## arhgef1b, Rho guanine nucleotide exchange factor (GEF) 1b in Danio rerio [F1Q4Y0]

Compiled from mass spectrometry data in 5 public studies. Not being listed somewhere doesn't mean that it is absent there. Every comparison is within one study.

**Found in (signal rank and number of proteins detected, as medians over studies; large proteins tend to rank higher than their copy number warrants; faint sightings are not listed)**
  sperm [rank 1100 of 4700 (1 study)]
  embryo [rank 2000 of 7700 (1 study)]
  atrium [rank 2100 of 5300 (1 study)]
  ventricle [rank 2100 of 5000 (1 study)]
  larval trunk [rank 2300 of 5700 (1 study)]

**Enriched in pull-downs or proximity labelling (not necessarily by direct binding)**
  BONCAT (DBCO-agarose click) pull-downs from whole zebrafish larvae | AHA-labeled (4 mM, 48 h) vs unlabeled control | 8.4x (n=3)